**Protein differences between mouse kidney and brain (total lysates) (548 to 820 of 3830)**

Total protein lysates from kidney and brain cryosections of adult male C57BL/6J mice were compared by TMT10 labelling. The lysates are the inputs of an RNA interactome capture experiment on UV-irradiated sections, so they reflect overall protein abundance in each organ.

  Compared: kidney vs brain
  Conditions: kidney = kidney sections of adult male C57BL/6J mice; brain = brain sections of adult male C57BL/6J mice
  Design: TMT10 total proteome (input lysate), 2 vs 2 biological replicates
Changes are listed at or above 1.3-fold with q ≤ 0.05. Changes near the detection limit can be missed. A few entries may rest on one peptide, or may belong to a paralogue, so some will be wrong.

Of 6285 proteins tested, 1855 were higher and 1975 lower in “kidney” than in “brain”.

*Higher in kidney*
  Acad10 Acyl-CoA dehydrogenase family member 10 [5.1×]
  Selenop Selenoprotein P [5.1×]
  Pm20d1 N-fatty-acyl-amino acid synthase/hydrolase PM20D1 [5.1×]
  Ace2 Angiotensin-converting enzyme 2 [5.1×]
  Anxa4 Annexin A4 [5.1×]
  Slc25a13 Electrogenic aspartate/glutamate antiporter SLC25A13, mitochondrial [5×]
  Slc13a3 Solute carrier family 13 member 3 [5×]
  Dcn Decorin [5×]
  Tmem205 Transmembrane protein 205 [5×]
  Neu1 Sialidase-1 [5×]
  Gna14 Guanine nucleotide-binding protein subunit alpha-14 [5×]
  Msn Moesin [4.9×]
  Hsd17b11 Estradiol 17-beta-dehydrogenase 11 [4.9×]
  Slc35a3 UDP-N-acetylglucosamine transporter [4.9×]
  Me1 NADP-dependent malic enzyme [4.9×]
  Pex2 Peroxisomal membrane protein 3 [4.9×]
  Sugct Succinyl-CoA:glutarate CoA-transferase [4.9×]
  Cpox Oxygen-dependent coproporphyrinogen-III oxidase, mitochondrial [4.9×]
  Pcbd1 Pterin-4-alpha-carbinolamine dehydratase [4.9×]
  Ezr Ezrin [4.9×]
  Gstz1 Maleylacetoacetate isomerase [4.8×]
  Matn2 Matrilin-2 [4.8×]
  Afg3l1 Mitochondrial inner membrane m-AAA protease component AFG3L1 [4.8×]
  Slc25a10 Mitochondrial dicarboxylate carrier [4.8×]
  Haao 3-hydroxyanthranilate 3,4-dioxygenase [4.8×]
  Flnb Filamin-B [4.8×]
  Clec14a C-type lectin domain family 14 member A [4.8×]
  Slc7a9 Solute carrier family 7 (Cationic amino acid transporter, y+ system), member 9, isoform CRA_a [4.7×]
  Myh9 Myosin-9 [4.7×]
  Dnah11 Protein Dnah11 [4.7×]
  Cd300lg CMRF35-like molecule 9 [4.7×]
  Sord Sorbitol dehydrogenase [4.7×]
  Tpm2 Tropomyosin beta chain [4.7×]
  Acss1 Acetyl-coenzyme A synthetase [4.7×]
  Ces1d Carboxylesterase 1D [4.7×]
  Tvp23b Golgi apparatus membrane protein TVP23 homolog B [4.7×]
  Tmem38b Trimeric intracellular cation channel type B [4.7×]
  Fabp4 Fatty acid-binding protein, adipocyte [4.6×]
  Dennd2a DENN domain-containing protein 2A [4.6×]
  Gimap4 GTPase IMAP family member 4 [4.6×]
  Cald1 Protein Cald1 [4.6×]
  Gk Glycerol kinase [4.6×]
  Fhl3 Four and a half LIM domains protein 3 [4.6×]
  Renbp N-acylglucosamine 2-epimerase [4.6×]
  Mrps2 Small ribosomal subunit protein uS2m [4.6×]
  Acad12 Acyl-Coenzyme A dehydrogenase family, member 12 [4.5×]
  Dbt Lipoamide acyltransferase component of branched-chain alpha-keto acid dehydrogenase complex, mitochondrial [4.5×]
  Irgm1 Immunity-related GTPase family M protein 1 [4.5×]
  Slc6a19 Transporter [4.5×]
  Aldoart1 Fructose-bisphosphate aldolase [4.5×]
  Itgb1 Integrin beta-1 [4.5×]
  Pah Phenylalanine-4-hydroxylase [4.5×]
  Akr7a2 Aflatoxin B1 aldehyde reductase member 2 [4.5×]
  Hsd17b4 Peroxisomal multifunctional enzyme type 2 [4.5×]
  Iyd Iodotyrosine deiodinase 1 [4.5×]
  Lrba Lipopolysaccharide-responsive and beige-like anchor protein [4.4×]
  A1cf APOBEC1 complementation factor [4.4×]
  Mtarc2 Mitochondrial amidoxime reducing component 2 [4.4×]
  Slc25a15 Mitochondrial ornithine transporter 1 [4.4×]
  Llgl2 LLGL scribble cell polarity complex component 2 [4.4×]
  Papss2 Bifunctional 3'-phosphoadenosine 5'-phosphosulfate synthase 2 [4.4×]
  Larp4 La-related protein 4 [4.4×]
  Anks4b Ankyrin repeat and SAM domain-containing protein 4B [4.4×]
  Sigirr Single Ig IL-1-related receptor [4.4×]
  Mccc1 Methylcrotonoyl-CoA carboxylase subunit alpha, mitochondrial [4.4×]
  Krt19 Keratin, type I cytoskeletal 19 [4.4×]
  Rhoc Rho-related GTP-binding protein RhoC [4.4×]
  Coasy Bifunctional coenzyme A synthase [4.4×]
  Sel1l3 Protein sel-1 homolog 3 [4.4×]
  F9 Coagulation factor IX [4.3×]
  Xpnpep2 Xaa-Pro aminopeptidase 2 [4.3×]
  Aldh6a1 Methylmalonate-semialdehyde/malonate-semialdehyde dehydrogenase [acylating], mitochondrial [4.3×]
  Ano6 Anoctamin-6 [4.3×]
  Casp6 Caspase-6 [4.3×]
  Ak4 Adenylate kinase 4, mitochondrial [4.3×]
  Mthfsl 5-formyltetrahydrofolate cyclo-ligase [4.3×]
  Lrrc8c Volume-regulated anion channel subunit LRRC8C [4.3×]
  Nt5e 5' nucleotidase, ecto [4.3×]
  Iqgap1 Ras GTPase-activating-like protein IQGAP1 [4.3×]
  Shmt2 Serine hydroxymethyltransferase, mitochondrial [4.3×]
  F11 Coagulation factor XI [4.3×]
  Dpt Dermatopontin [4.3×]
  Cldn7 Claudin [4.3×]
  Hadh Hydroxyacyl-coenzyme A dehydrogenase, mitochondrial [4.3×]
  H2bc14 Histone H2B [4.2×]
  Trim25 E3 ubiquitin/ISG15 ligase TRIM25 [4.2×]
  S100g Protein S100-G [4.2×]
  Galnt3 Polypeptide N-acetylgalactosaminyltransferase 3 [4.2×]
  Capg Capping protein (Actin filament), gelsolin-like [4.2×]
  Aco1 Cytoplasmic aconitate hydratase [4.2×]
  Idh2 Isocitrate dehydrogenase [NADP], mitochondrial [4.2×]
  Emilin1 EMILIN-1 [4.2×]
  Eng Endoglin [4.2×]
  Sardh Sarcosine dehydrogenase [4.2×]
  Syngr2 Synaptogyrin 2, isoform CRA_c [4.2×]
  Ces2c Acylcarnitine hydrolase [4.2×]
  Ptprk Receptor-type tyrosine-protein phosphatase kappa [4.2×]
  Enpp3 Ectonucleotide pyrophosphatase/phosphodiesterase family member 3 [4.2×]
  Dhrs3 Dehydrogenase/reductase (SDR family) member 3, isoform CRA_a [4.1×]
  Tmlhe Trimethyllysine dioxygenase, mitochondrial [4.1×]
  Serpinh1 Serpin H1 [4.1×]
  Slc26a1 Sulfate anion transporter 1 [4.1×]
  Myo5b Myosin Vb, isoform CRA_a [4.1×]
  Kank3 KN motif and ankyrin repeat domain-containing protein 3 [4.1×]
  Cpt1b Carnitine O-palmitoyltransferase 1, muscle isoform [4.1×]
  Adgrf5 Adhesion G protein-coupled receptor F5 [4.1×]
  Cyp4a10 Cytochrome P450 4A10 [4.1×]
  Lama5 Laminin subunit alpha-5 [4.1×]
  Isoc2a Isochorismatase domain-containing protein 2A [4.1×]
  Flna Filamin, alpha [4.1×]
  Aacs Acetoacetyl-CoA synthetase [4.1×]
  Tnfaip8 Tumor necrosis factor alpha-induced protein 8 [4.1×]
  Cyb5a Cytochrome b-5, isoform CRA_a [4×]
  Lum Lumican [4×]
  Bphl Serine hydrolase BPHL [4×]
  Dhrs4 Dehydrogenase/reductase SDR family member 4 [4×]
  Sp100 Nuclear autoantigen Sp-100 [4×]
  Ehd4 EH domain-containing protein 4 [4×]
  Galns N-acetylgalactosamine-6-sulfatase [4×]
  Mfsd1 Lysosomal dipeptide transporter MFSD1 [4×]
  Lima1 LIM domain and actin-binding protein 1 [4×]
  Gstt2 Glutathione S-transferase theta-2 [4×]
  Pcx Pyruvate carboxylase [4×]
  Snap23 Synaptosomal-associated protein [4×]
  Cth Cystathionine gamma-lyase [4×]
  Gclm Glutamate--cysteine ligase regulatory subunit [4×]
  Slco1a1 Solute carrier organic anion transporter family member [4×]
  Clic5 Chloride intracellular channel protein 5 [4×]
  Slc16a10 Monocarboxylate transporter 10 [4×]
  Lamp2 Lysosome-associated membrane glycoprotein 2 [3.9×]
  Ptbp1 Polypyrimidine tract-binding protein 1 [3.9×]
  Plekhf2 Pleckstrin homology domain-containing family F member 2 [3.9×]
  Gpx1 Glutathione peroxidase 1 [3.9×]
  Sephs2 Selenide, water dikinase 2 [3.9×]
  Slc35d1 Nucleotide sugar transporter SLC35D1 [3.9×]
  Cndp2 Cytosolic non-specific dipeptidase [3.9×]

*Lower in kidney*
  Scn4b Sodium channel beta4 subunit [7.3×]
  Scn2a Sodium channel protein type 2 subunit alpha [7.2×]
  Pde1b Dual specificity calcium/calmodulin-dependent 3',5'-cyclic nucleotide phosphodiesterase 1B [7.2×]
  Bsn Protein bassoon [7.2×]
  Mpp2 MAGUK p55 subfamily member 2 [7.2×]
  Dlgap2 Disks large-associated protein 2 [7.2×]
  Plxna4 Plexin-A4 [7.2×]
  Cacng3 Voltage-dependent calcium channel gamma-3 subunit [7.2×]
  Madd MAP kinase-activating death domain protein [7.1×]
  Dmxl2 DmX-like protein 2 [7.1×]
  Mapre3 Microtubule-associated protein [7.1×]
  Dpy19l1 Protein C-mannosyl-transferase DPY19L1 [7.1×]
  Mdga2 MAM domain-containing glycosylphosphatidylinositol anchor protein 2 [7.1×]
  Sh3glb2 Endophilin-B2 [7.1×]
  Ttyh1 Protein tweety homolog 1 [7.1×]
  Septin5 Septin-5 [7.1×]
  Camk2b Calcium/calmodulin-dependent protein kinase type II subunit beta [7.1×]
  Cmtm5 CKLF-like MARVEL transmembrane domain-containing protein 5 [7.1×]
  Dpysl4 Dihydropyrimidinase-related protein 4 [7.1×]
  Rps6ka2 Ribosomal protein S6 kinase alpha-2 [7.1×]
  Hap1 Huntingtin-associated protein 1 [7.1×]
  Sirt2 NAD-dependent protein deacetylase sirtuin-2 [7.1×]
  Kcnj3 G protein-activated inward rectifier potassium channel 1 [7×]
  Iglon5 IgLON family member 5 [7×]
  Alcam CD166 antigen [7×]
  Cpne5 Copine-5 [7×]
  Cadps2 Calcium-dependent secretion activator 2 [7×]
  Psd3 PH and SEC7 domain-containing protein 3 [7×]
  Dpp10 Inactive dipeptidyl peptidase 10 [7×]
  Cacnb3 Voltage-dependent L-type calcium channel subunit beta-3 [7×]
  Kif5c Kinesin heavy chain isoform 5C [7×]
  Cacna2d2 Voltage-dependent calcium channel subunit alpha-2/delta-2 [7×]
  Rasgrf2 Ras-specific guanine nucleotide-releasing factor 2 [6.9×]
  Prkcg Protein kinase C gamma type [6.9×]
  Pde1a Phosphodiesterase [6.9×]
  Agpat4 1-acyl-sn-glycerol-3-phosphate acyltransferase delta [6.9×]
  Ywhag 14-3-3 protein gamma [6.9×]
  Tnfaip8l3 Tumor necrosis factor alpha-induced protein 8-like protein 3 [6.8×]
  Bin1 Myc box-dependent-interacting protein 1 [6.8×]
  Slc7a5 Large neutral amino acids transporter small subunit 1 [6.8×]
  Pgm2l1 Glucose 1,6-bisphosphate synthase [6.8×]
  Gdpd1 Lysophospholipase D GDPD1 [6.8×]
  Kcnd3 A-type voltage-gated potassium channel KCND3 [6.8×]
  Rab30 RAB30, member RAS oncogene family, isoform CRA_a [6.8×]
  Kcnip4 Kv channel-interacting protein 4 [6.8×]
  Atp1b2 Sodium/potassium-transporting ATPase subunit beta-2 [6.8×]
  Cntnap2 Contactin-associated protein-like 2 [6.8×]
  Bace1 Beta-secretase 1 [6.8×]
  Slc39a10 Zinc transporter ZIP10 [6.8×]
  Slc1a4 Neutral amino acid transporter A [6.7×]
  Chn1 Alpha2-chimerin [6.7×]
  Slc6a7 Sodium-dependent proline transporter [6.7×]
  Rhob Rho-related GTP-binding protein RhoB [6.7×]
  Nrcam Neuronal cell adhesion molecule [6.7×]
  Kctd16 BTB/POZ domain-containing protein KCTD16 [6.7×]
  Nrxn1 Neurexin-1 [6.7×]
  Slc17a7 Vesicular glutamate transporter 1 [6.7×]
  Map1lc3a Microtubule-associated protein 1 light chain 3 alpha [6.7×]
  Prrt3 Proline-rich transmembrane protein 3 [6.7×]
  Map2k1 Dual specificity mitogen-activated protein kinase kinase 1 [6.7×]
  Tubb2b Tubulin beta chain [6.7×]
  Acot7 Cytosolic acyl coenzyme A thioester hydrolase [6.6×]
  Gpr158 Metabotropic glycine receptor [6.6×]
  Pacsin1 Protein kinase C and casein kinase substrate in neurons protein 1 [6.6×]
  Rap1gds1 Rap1 GTPase-GDP dissociation stimulator 1 [6.6×]
  Camk1d Calcium/calmodulin-dependent protein kinase type 1D [6.6×]
  Gpm6a Neuronal membrane glycoprotein M6-a [6.6×]
  Lrrc4b Leucine-rich repeat-containing protein 4B [6.6×]
  Trpm3 Transient receptor potential cation channel subfamily M member 3 [6.6×]
  Dbn1 Drebrin [6.6×]
  Sgtb Small glutamine-rich tetratricopeptide repeat-containing protein beta [6.6×]
  Anks1b Ankyrin repeat and sterile alpha motif domain-containing protein 1B [6.5×]
  Zfp28 Zinc finger protein 28 [6.5×]
  Dagla Diacylglycerol lipase-alpha [6.5×]
  Sez6l Seizure 6-like protein [6.5×]
  Acsbg1 Long-chain-fatty-acid--CoA ligase ACSBG1 [6.5×]
  Mtcl3 Microtubule cross-linking factor 3 [6.5×]
  Rab3c Ras-related protein Rab-3C [6.5×]
  Dclk1 Serine/threonine-protein kinase DCLK1 [6.5×]
  Fam171b Protein FAM171B [6.5×]
  Prrt1 Proline-rich transmembrane protein 1 [6.5×]
  Adcy2 Adenylate cyclase type 2 [6.5×]
  Atp2b3 Calcium-transporting ATPase [6.4×]
  S1pr5 Sphingosine 1-phosphate receptor 5 [6.4×]
  Camk2d Calcium/calmodulin-dependent protein kinase type II subunit delta [6.4×]
  Shank1 SH3 and multiple ankyrin repeat domains protein 1 [6.4×]
  Bcan Brevican core protein [6.4×]
  Ppp3ca Protein phosphatase 3 catalytic subunit alpha [6.4×]
  Syn3 Synapsin-3 [6.4×]
  Ablim2 Actin-binding LIM protein 2 [6.4×]
  Slc6a1 Sodium- and chloride-dependent GABA transporter 1 [6.4×]
  Dnm3 Dynamin-3 [6.3×]
  Timp2 Metalloproteinase inhibitor 2 [6.3×]
  S1pr1 Sphingosine 1-phosphate receptor 1 [6.3×]
  Cep164 Centrosomal protein of 164 kDa [6.3×]
  Ptprs Receptor-type tyrosine-protein phosphatase S [6.3×]
  Cntn2 Contactin-2 [6.3×]
  Pde4d Phosphodiesterase [6.3×]
  Dclk2 Serine/threonine-protein kinase DCLK2 [6.3×]
  Pvalb Parvalbumin alpha [6.3×]
  Kcnq2 Potassium voltage-gated channel subfamily KQT member 2 [6.2×]
  Dlgap4 Disks large-associated protein 4 [6.2×]
  Cap2 Adenylyl cyclase-associated protein 2 [6.2×]
  Dpysl3 Dihydropyrimidinase-related protein 3 [6.2×]
  Nptn Neuroplastin [6.2×]
  Ntrk3 Tyrosine-protein kinase receptor [6.2×]
  Hid1 Protein HID1 [6.2×]
  Olfm1 Noelin [6.2×]
  Phgdh D-3-phosphoglycerate dehydrogenase [6.2×]
  Ptpn5 Tyrosine-protein phosphatase non-receptor type 5 [6.2×]
  Elfn2 Protein phosphatase 1 regulatory subunit 29 [6.2×]
  Trim2 Tripartite motif-containing protein 2 [6.2×]
  Napg Gamma-soluble NSF attachment protein [6.1×]
  Slc6a5 Transporter [6.1×]
  Atat1 Alpha-tubulin N-acetyltransferase 1 [6.1×]
  Diras1 GTP-binding protein Di-Ras1 [6.1×]
  Ajm1 Apical junction component 1 homolog [6.1×]
  Traf3 TNF receptor-associated factor 3 [6.1×]
  Atp8a1 Phospholipid-transporting ATPase IA [6.1×]
  Adgrl3 Adhesion G protein-coupled receptor L3 [6.1×]
  Caskin1 Caskin-1 [6×]
  Rab6b Ras-related protein Rab-6B [6×]
  Cpt1c Palmitoyl thioesterase CPT1C [6×]
  Btbd8 BTB/POZ domain-containing protein 8 [6×]
  Fbxo41 F-box only protein 41 [6×]
  Grin1 Glutamate receptor ionotropic, NMDA 1 [6×]
  Sept7 Septin-7 [6×]
  Cntnap1 Contactin-associated protein 1 [6×]
  Gprasp1 G-protein coupled receptor-associated sorting protein 1 [5.9×]
  Kcna4 Potassium voltage-gated channel subfamily A member 4 [5.9×]
  Ttc3 E3 ubiquitin-protein ligase TTC3 [5.9×]
  Adam23 Disintegrin and metalloproteinase domain-containing protein 23 [5.9×]
  Inpp4a Type I inositol 3,4-bisphosphate 4-phosphatase [5.9×]
  Lpar1 Lysophosphatidic acid receptor 1 [5.9×]
  Ank Progressive ankylosis [5.9×]
  Coro1a Coronin-1A [5.9×]
  Acsl6 Long chain acyl-CoA synthetase 6 isoform 3 [5.9×]